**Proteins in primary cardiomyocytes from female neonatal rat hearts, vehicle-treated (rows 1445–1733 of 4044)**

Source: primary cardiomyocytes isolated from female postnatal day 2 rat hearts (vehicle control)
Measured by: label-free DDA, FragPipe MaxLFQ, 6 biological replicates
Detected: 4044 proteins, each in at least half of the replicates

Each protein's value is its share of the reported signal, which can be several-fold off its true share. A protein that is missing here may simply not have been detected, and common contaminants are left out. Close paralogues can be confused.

Rank	Symbol	Protein	Share (ppm)	Detected in
1445	Ank3	Ankyrin 3, epithelial, isoform CRA_b	90	6/6
1446	Decr1	2,4-dienoyl-CoA reductase [(3E)-enoyl-CoA-producing], mitochondrial	90	6/6
1447	Bag1	BAG family molecular chaperone regulator 1	90	6/6
1448	Parvb_predicted	Parvin, beta (Predicted)	90	6/6
1449	Pgm3	Phosphoacetylglucosamine mutase	90	6/6
1450	Sync	Syncoilin (Predicted)	90	6/6
1451	rCG_38164	RCG38164	90	6/6
1452	Ptpn11	Tyrosine-protein phosphatase non-receptor type	90	6/6
1453	Cep85l	RCG22129, isoform CRA_a	90	5/6
1454	Cutl1	Cut-like 1 (Drosophila), isoform CRA_b	89	5/6
1455	Fuca1	Alpha-L-fucosidase	89	6/6
1456	Iscu	Iron-sulfur cluster assembly enzyme ISCU	89	5/6
1457	Gmps	GMP synthase (glutamine-hydrolyzing)	89	6/6
1458	Itga3_predicted	Integrin alpha 3 (Predicted)	89	6/6
1459	Hnrnph3	Heterogeneous nuclear ribonucleoprotein H3 (2H9) (Predicted), isoform CRA_c	89	6/6
1460	Esd	S-formylglutathione hydrolase	89	5/6
1461	Eng	Endoglin	89	5/6
1462	Lrp1	Prolow-density lipoprotein receptor-related protein 1	89	6/6
1463	Pdk2	Protein-serine/threonine kinase	89	5/6
1464	Nmral1	NmrA-like family domain-containing protein 1	89	5/6
1465	rCG_42917	RCG42917	89	5/6
1466	Ufc1	Ubiquitin-fold modifier-conjugating enzyme 1	89	5/6
1467	Ppt1	Palmitoyl-protein thioesterase 1	89	5/6
1468	Timm21	Mitochondrial import inner membrane translocase subunit Tim21	88	6/6
1469	Nomo1	Similar to pM5 protein	88	6/6
1470	rCG_45680	RCG45680	88	5/6
1471	Klc4	Kinesin light chain	88	6/6
1472	Sacs	Sacsin	88	3/6
1473	Impdh1	Inosine-5'-monophosphate dehydrogenase 1	88	5/6
1474	Dnaja3	DnaJ homolog subfamily A member 3, mitochondrial	88	6/6
1475	Mavs	Mitochondrial antiviral-signaling protein	88	6/6
1476	Ube2r2	E2 ubiquitin-conjugating enzyme	88	6/6
1477	Napg	Gamma-soluble NSF attachment protein	88	6/6
1478	Gsdmd	Gasdermin domain containing 1 (Predicted), isoform CRA_a	88	5/6
1479	Lrpap1	Alpha-2-macroglobulin receptor-associated protein	88	5/6
1480	Nqo1	NAD(P)H dehydrogenase [quinone] 1	87	5/6
1481	Farsa	Phenylalanine--tRNA ligase alpha subunit	87	6/6
1482	Clpp	ATP-dependent Clp protease proteolytic subunit	87	6/6
1483	Scpep1	Carboxypeptidase	87	5/6
1484	Apex1	DNA repair nuclease/redox regulator APEX1	87	5/6
1485	Adss2	Adenylosuccinate synthetase isozyme 2	87	5/6
1486	Flot1	Flotillin	87	6/6
1487	Cops7a	COP9 (Constitutive photomorphogenic) homolog, subunit 7a (Arabidopsis thaliana) (Predicted)	87	5/6
1488	Rps27l	40S ribosomal protein S27	87	5/6
1489	Cwc15	Spliceosome-associated protein CWC15 homolog	87	6/6
1490	rCG_20208	Peroxisomal biogenesis factor 19	86	6/6
1491	Mtap	RCG53488	86	6/6
1492	rCG_60747	RCG60747	86	6/6
1493	Ctsc	Dipeptidyl peptidase 1	86	4/6
1494	Smim20	Similar to 1810013D10Rik protein (Predicted), isoform CRA_c	86	6/6
1495	Pmpcb	Mitochondrial-processing peptidase subunit beta	86	6/6
1496	Zpr1	Zinc finger protein ZPR1	85	6/6
1497	Lsm3	U6 snRNA-associated Sm-like protein LSm3	85	4/6
1498	Hmox2	heme oxygenase (biliverdin-producing)	85	6/6
1499	Ubqln4	Ubiquilin-4	85	5/6
1500	Mtfr1l	Mitochondrial fission regulator	85	5/6
1501	Tomm70a	Translocase of outer mitochondrial membrane 70 homolog A (Yeast), isoform CRA_a	85	5/6
1502	Acyp2	Acylphosphatase	85	6/6
1503	rCG_50422	RCG50422, isoform CRA_e	85	4/6
1504	Cd1d1	CD1d1 antigen	85	5/6
1505	Utrn	Utrophin	85	6/6
1506	Ccdc22	Coiled-coil domain-containing protein 22	84	6/6
1507	Zranb2	Zinc finger Ran-binding domain-containing protein 2	84	5/6
1508	Vps25	Vacuolar protein-sorting-associated protein 25	84	6/6
1509	Gm2a	GM2 ganglioside activator	84	6/6
1510	Pbdc1	Similar to RIKEN cDNA 2610029G23 (Predicted), isoform CRA_a	84	5/6
1511	Mbnl1	RCG50114, isoform CRA_a	84	5/6
1512	Hm13	Histocompatibility 13 (Predicted), isoform CRA_b	84	6/6
1513	Cdk6	cyclin-dependent kinase	84	6/6
1514	Gys1	Glycogen [starch] synthase	84	5/6
1515	Nes	Nestin	84	5/6
1516	Nup50	Nuclear pore complex protein Nup50	84	6/6
1517	Tsnax	Translin-associated protein X	84	5/6
1518	Vbp1	Prefoldin subunit 3	83	5/6
1519	Pccb	Propionyl-CoA carboxylase beta chain, mitochondrial	83	6/6
1520	Rab11fip5	RCG56148	83	5/6
1521	rCG_26257	RCG26257	83	6/6
1522	Tomm40	Translocase of outer mitochondrial membrane 40 homolog (Yeast), isoform CRA_b	83	6/6
1523	Plpbp	Pyridoxal phosphate homeostasis protein	83	6/6
1524	Mrps31	Small ribosomal subunit protein mS31	83	6/6
1525	Rab18	Ras-related protein Rab-18	83	6/6
1526	Abce1	ATP-binding cassette sub-family E member 1	83	5/6
1527	Ppp3r1	Protein phosphatase 3, regulatory subunit B, alpha isoform (Calcineurin B, type I), isoform CRA_a	83	5/6
1528	Dhx15	ATP-dependent RNA helicase DHX15	83	6/6
1529	rCG_35179	RCG35179	82	6/6
1530	Adprhl1	Inactive ADP-ribosyltransferase ARH2	82	6/6
1531	rCG_36862	RCG36862, isoform CRA_c	82	6/6
1532	Snrpb2	RCG27500, isoform CRA_c	82	6/6
1533	Mthfd1	C-1-tetrahydrofolate synthase, cytoplasmic	82	6/6
1534	rCG_52552	Integrin beta	82	6/6
1535	Popdc1	Popeye domain-containing protein 1	82	6/6
1536	Dlg1	Disks large homolog 1	82	6/6
1537	Nup62	Nuclear pore glycoprotein p62	82	5/6
1538	rCG_46573	RCG46573, isoform CRA_a	82	6/6
1539	Hmgcs1	Hydroxymethylglutaryl-CoA synthase	81	6/6
1540	Ddx1	ATP-dependent RNA helicase	81	5/6
1541	Eif4a3	Eukaryotic initiation factor 4A-III	81	6/6
1542	rCG_27793	Cysteine-rich protein 1	81	5/6
1543	Pnn	Pinin	81	6/6
1544	Flii	Protein flightless-1 homolog	81	6/6
1545	rCG_33247	26S proteasome non-ATPase regulatory subunit 12	81	5/6
1546	Numa1	Nuclear mitotic apparatus protein 1, isoform CRA_b	81	6/6
1547	Bicd2	Bicaudal D homolog 2 (Drosophila), isoform CRA_a	81	6/6
1548	Dnm2	Dynamin-2	81	5/6
1549	Itga7	Integrin alpha-7	81	6/6
1550	Pabpn1	Polyadenylate-binding protein 2	81	5/6
1551	Bola1	BolA-like protein 1	81	5/6
1552	Pck2_predicted	phosphoenolpyruvate carboxykinase (GTP)	81	6/6
1553	rCG_60275	RCG60275, isoform CRA_d	81	6/6
1554	Ist1	IST1 homolog	81	6/6
1555	Nt5e	5'-nucleotidase	81	5/6
1556	Chtopl1	RCG29880	80	6/6
1557	Psmd8	26S proteasome non-ATPase regulatory subunit 8	80	5/6
1558	Crkl	Crk-like protein	80	6/6
1559	Prkra	Interferon-inducible double-stranded RNA-dependent protein kinase activator A	80	5/6
1560	Tmem65	RCG59713	80	6/6
1561	Dnajc3	DnaJ homolog subfamily C member 3	80	5/6
1562	Gss	Glutathione synthetase	80	6/6
1563	Ruvbl2	RuvB-like helicase	80	6/6
1564	Dbt	Dihydrolipoamide acetyltransferase component of pyruvate dehydrogenase complex	80	6/6
1565	Fkbp8	FK506 binding protein 8, isoform CRA_b	79	5/6
1566	Mrps18b	Small ribosomal subunit protein mS40	79	6/6
1567	Nudt9	ADP-ribose pyrophosphatase, mitochondrial	79	6/6
1568	Abi1	RCG40832, isoform CRA_a	79	5/6
1569	Ap2a1	AP-2 complex subunit alpha	79	6/6
1570	Praf2	PRA1 family protein	79	5/6
1571	Esyt1	Extended synaptotagmin-1	79	6/6
1572	Larp4	RCG50767	79	5/6
1573	Stx8	Syntaxin-8	79	5/6
1574	Prkwnk1	non-specific serine/threonine protein kinase	79	6/6
1575	Otud6b	ubiquitinyl hydrolase 1	78	5/6
1576	Lima1	LIM domain and actin-binding protein 1	78	6/6
1577	Tsfm	Elongation factor Ts, mitochondrial	78	6/6
1578	Naa15	NMDA receptor-regulated gene 1 (Predicted), isoform CRA_b	78	5/6
1579	Bdh1	D-beta-hydroxybutyrate dehydrogenase, mitochondrial	78	6/6
1580	Cars1	Cysteine--tRNA ligase, cytoplasmic	78	6/6
1581	Pycr3	Pyrroline-5-carboxylate reductase 3	78	5/6
1582	Crat	Carnitine acetyltransferase, isoform CRA_a	78	6/6
1583	Ppp5c	Serine/threonine-protein phosphatase	78	6/6
1584	rCG_20419	Transport and Golgi organization protein 1 homolog	78	6/6
1585	Psmd14	26S proteasome non-ATPase regulatory subunit 14	78	5/6
1586	Arhgap5	Rho GTPase-activating protein 5	78	5/6
1587	Adprs	ADP-ribosylhydrolase ARH3	78	6/6
1588	Raly	RCG37353, isoform CRA_b	78	5/6
1589	Coq3	Ubiquinone biosynthesis O-methyltransferase, mitochondrial	78	5/6
1590	Ik	RCG49527, isoform CRA_a	77	6/6
1591	Lgals3bp	Galectin-3-binding protein	77	5/6
1592	Iars1	Isoleucine--tRNA ligase, cytoplasmic	77	6/6
1593	rCG_31516	RCG31516, isoform CRA_b	77	6/6
1594	Comt	Catechol O-methyltransferase	77	5/6
1595	Slc25a24	Mitochondrial adenyl nucleotide antiporter SLC25A24	77	5/6
1596	rCG_21727	RCG21727	77	6/6
1597	Golga2	RCG45495, isoform CRA_a	77	6/6
1598	Brk1	Protein BRICK1	77	6/6
1599	Golga5	Golgin subfamily A member 5	77	6/6
1600	Gtf2f2	General transcription factor IIF subunit 2	77	5/6
1601	Ethe1	Persulfide dioxygenase ETHE1, mitochondrial	77	6/6
1602	Dnajc17	DnaJ homolog subfamily C member 17	77	3/6
1603	Rap1gds1	RAP1, GTP-GDP dissociation stimulator 1 (Predicted), isoform CRA_a	77	6/6
1604	Paip1	Polyadenylate-binding protein-interacting protein 1	76	5/6
1605	Vti1b	Vesicle transport through interaction with t-SNAREs homolog 1B	76	6/6
1606	Myh14	Myosin, heavy polypeptide 14	76	5/6
1607	Mrfap1	Morf4 family associated protein 1, isoform CRA_a	76	5/6
1608	Sgcd	Similar to Delta-sarcoglycan (SG-delta) (35 kDa dystrophin-associated glycoprotein) (35DAG), isoform CRA_a	76	6/6
1609	RGD1307222_predicted	Clustered mitochondria protein homolog	76	6/6
1610	Pgam5	Serine/threonine-protein phosphatase PGAM5, mitochondrial	76	6/6
1611	Picalm	Phosphatidylinositol-binding clathrin assembly protein	76	6/6
1612	Rbmx	RNA-binding motif protein, X chromosome	76	6/6
1613	Sccpdh	Saccharopine dehydrogenase-like oxidoreductase	75	5/6
1614	Get3	ATPase Get3	75	5/6
1615	Rab5c	small monomeric GTPase	75	6/6
1616	Taf9	TAF9 RNA polymerase II, TATA box binding protein (TBP)-associated factor, isoform CRA_a	75	5/6
1617	Ada	Adenosine deaminase	75	5/6
1618	Pkig	cAMP-dependent protein kinase inhibitor	75	6/6
1619	Cstf2t	RCG47773	75	5/6
1620	Gatad2b	GATA zinc finger domain containing 2B	75	6/6
1621	Krt8	Keratin, type II cytoskeletal 8	75	4/6
1622	Ap1b1	AP complex subunit beta	75	6/6
1623	Emc2	ER membrane protein complex subunit 2	75	6/6
1624	Dffa	DNAation factor, alpha subunit	75	6/6
1625	Gar1	H/ACA ribonucleoprotein complex subunit	75	6/6
1626	Bzw2	eIF5-mimic protein 1	75	6/6
1627	Srrm1_predicted	Serine/arginine repetitive matrix protein 1	75	6/6
1628	Nrap_predicted	Nebulin-related anchoring protein (Predicted), isoform CRA_a	75	6/6
1629	Adh5	S-(hydroxymethyl)glutathione dehydrogenase	75	5/6
1630	Eny2	Transcription and mRNA export factor ENY2	75	5/6
1631	Nrp1	Neuropilin	74	6/6
1632	Magohb	RCG29738, isoform CRA_b	74	5/6
1633	Col1a2	Procollagen, type I, alpha 2	74	6/6
1634	Arfgap1	ADP-ribosylation factor GTPase-activating protein 1	74	6/6
1635	Tnpo1	Transportin-1	74	6/6
1636	Mrpl11	Large ribosomal subunit protein uL11m	74	5/6
1637	Csde1	Cold shock domain-containing protein E1	74	5/6
1638	Snw1	SNW domain-containing protein 1	74	6/6
1639	Mrps27	Small ribosomal subunit protein mS27	74	6/6
1640	Tma7	RCG25234	74	5/6
1641	rCG_35514	Nuclear pore complex protein Nup85	74	3/6
1642	Dag1	Dystroglycan 1	74	5/6
1643	Mrpl40	Large ribosomal subunit protein mL40	74	5/6
1644	Mmgt1	ER membrane protein complex subunit 5	74	6/6
1645	Emilin1	EMILIN-1	74	6/6
1646	Taf15	TAF15 RNA polymerase II, TATA box binding protein (TBP)-associated factor (Predicted), isoform CRA_a	74	4/6
1647	Sap18	Histone deacetylase complex subunit SAP18	74	6/6
1648	Lrrc47	Leucine rich repeat containing 47 (Predicted)	74	6/6
1649	Lamb2	Laminin subunit beta-2	74	6/6
1650	Cope_predicted	Coatomer subunit epsilon	73	6/6
1651	Igf2bp1	Insulin-like growth factor 2 mRNA-binding protein 1	73	6/6
1652	Pitrm1	Pitrilysin metalloproteinase 1	73	6/6
1653	Atad1	Outer mitochondrial transmembrane helix translocase	73	6/6
1654	rCG_22154	Eukaryotic translation initiation factor 5B	73	5/6
1655	Arpin	Arpin	73	6/6
1656	RGD1560123_predicted	glycerol-3-phosphate dehydrogenase (NAD(+))	73	6/6
1657	Csrp2	Cysteine and glycine-rich protein 2	73	5/6
1658	Aco1	Cytoplasmic aconitate hydratase	73	5/6
1659	Dcun1d1	DCN1-like protein	73	5/6
1660	Homer3	Homer protein homolog 3	73	6/6
1661	Srf_predicted	Inactive tyrosine-protein kinase 7	73	5/6
1662	Grcc10	Protein C10	73	6/6
1663	Sco1	Similar to SCO cytochrome oxidase deficient homolog 1 (Yeast) (Predicted)	73	5/6
1664	Pitpna	Phosphatidylinositol transfer protein alpha isoform	73	5/6
1665	Maoa	Amine oxidase	72	6/6
1666	Acad9	Complex I assembly factor ACAD9, mitochondrial	72	5/6
1667	LOC314393	Similar to thyroid hormone receptor interactor 11	72	6/6
1668	Lsm4	U6 snRNA-associated Sm-like protein LSm4	72	5/6
1669	Eps15l1	Epidermal growth factor receptor substrate 15-like 1	72	5/6
1670	Stx7	Syntaxin-7	72	6/6
1671	Uck2	Uridine-cytidine kinase 2	72	5/6
1672	Trdn	Triadin	72	5/6
1673	Mdp1	Magnesium-dependent phosphatase 1	72	6/6
1674	Pcm1	Pericentriolar material 1, isoform CRA_b	72	6/6
1675	Sephs1	Selenide, water dikinase 1	71	5/6
1676	Rbms2	RNA binding motif, single stranded interacting protein 2	71	6/6
1677	Snrpc	U1 small nuclear ribonucleoprotein C	71	6/6
1678	Tjp2	Tight junction protein 2	71	6/6
1679	Polb	DNA polymerase	71	4/6
1680	Ctgf	CCN family member 2	71	6/6
1681	Ece1	Endothelin-converting enzyme 1	71	5/6
1682	Glb1	Beta-galactosidase	71	5/6
1683	Naa50	N-alpha-acetyltransferase 50	71	5/6
1684	Szrd1	SUZ RNA-binding domain-containing	70	5/6
1685	rCG_49649	RCG49649	70	5/6
1686	Art4	NAD(P)(+)--arginine ADP-ribosyltransferase	70	5/6
1687	Ccdc124	Uncharacterized protein RGD1310931_predicted	70	5/6
1688	Upf1	Regulator of nonsense transcripts 1	70	6/6
1689	RGD1305915	Similar to RIKEN cDNA 2810037C14, isoform CRA_b	70	5/6
1690	rCG_50095	RCG50095	70	6/6
1691	Mybbp1a	MYB binding protein (P160) 1a	70	6/6
1692	Cyb5r1	NADH-cytochrome b5 reductase	70	5/6
1693	Gsta1	Glutathione S-transferase	70	5/6
1694	Aarsd1	Alanyl-tRNA editing protein Aarsd1	70	6/6
1695	Hexa	Beta-hexosaminidase	69	5/6
1696	Sf3b3_predicted	Splicing factor 3b, subunit 3 (Predicted)	69	6/6
1697	Phf5a	PHD finger protein 5A	69	5/6
1698	Ntmt1	N-terminal Xaa-Pro-Lys N-methyltransferase 1	69	6/6
1699	Map7d1	RCG31495	69	6/6
1700	Uba3	NEDD8-activating enzyme E1 catalytic subunit	69	6/6
1701	Sh3glb2	Endophilin-B2	69	6/6
1702	Atp6v1d	V-type proton ATPase subunit D	69	5/6
1703	Gypc	Glycophorin-C	69	4/6
1704	Sdhc	Succinate dehydrogenase cytochrome b560 subunit, mitochondrial	69	3/6
1705	Yme1l1	ATP-dependent zinc metalloprotease YME1L1	69	5/6
1706	Hibch	3-hydroxyisobutyryl-CoA hydrolase	69	5/6
1707	Bola3	BolA-like protein 3	69	6/6
1708	Mrpl54	Large ribosomal subunit protein mL54	69	5/6
1709	Coro1c	Coronin	69	6/6
1710	Uchl5	Ubiquitin carboxyl-terminal hydrolase	69	6/6
1711	Nudt21	Cleavage and polyadenylation specificity factor subunit 5	69	5/6
1712	Stx6	Syntaxin-6	68	6/6
1713	Paxx	Uncharacterized protein RGD1306215_predicted	68	6/6
1714	Rer1	Protein RER1	68	5/6
1715	Bzw1	Basic leucine zipper and W2 domains 1, isoform CRA_b	68	6/6
1716	rCG_59085	Signal peptidase complex subunit 3	68	5/6
1717	Trim47	E3 ubiquitin-protein ligase TRIM47	68	6/6
1718	Atad3a	ATPase family AAA domain-containing protein 3A	68	5/6
1719	rCG_40753	RCG40753	68	6/6
1720	Creld1	protein disulfide-isomerase	68	6/6
1721	Rufy1	RUN and FYVE domain containing 1, isoform CRA_a	68	6/6
1722	Nherf1	Na(+)/H(+) exchange regulatory cofactor NHE-RF	68	6/6
1723	Slc12a7	RCG42031	68	5/6
1724	rCG_40874	Guanine nucleotide-binding protein G(s) subunit alpha	68	5/6
1725	rCG_45000	RCG45000	68	6/6
1726	Ryr2	RCG30560	67	5/6
1727	Apeh	Acylamino-acid-releasing enzyme	67	6/6
1728	Fkbp11	peptidylprolyl isomerase	67	5/6
1729	Slk	non-specific serine/threonine protein kinase	67	6/6
1730	Wasf2	Wiskott-Aldrich syndrome protein family member	67	5/6
1731	Tmsb15b2	Thymosin beta	67	5/6
1732	Cdc5l	Cell division cycle 5-like protein	67	5/6
1733	Fam210a	Protein FAM210A	67	5/6